**Trypanosoma cruzi C4B63_24g1533c, Uncharacterized protein**

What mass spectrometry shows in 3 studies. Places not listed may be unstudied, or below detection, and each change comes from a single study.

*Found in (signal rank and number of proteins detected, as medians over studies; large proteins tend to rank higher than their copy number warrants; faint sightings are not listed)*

cultured cells [rank 300 of 3200 (1 study)]
cultured cells (Trypanosoma cruzi with Rattus norvegicus) [rank 420 of 3100 (1 study)]
trypomastigotes [rank 770 of 2300 (1 study)]

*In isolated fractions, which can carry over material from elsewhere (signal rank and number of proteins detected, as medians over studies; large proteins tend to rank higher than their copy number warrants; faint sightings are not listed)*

cultured cells, soluble fraction [rank 340 of 2000 (1 study)]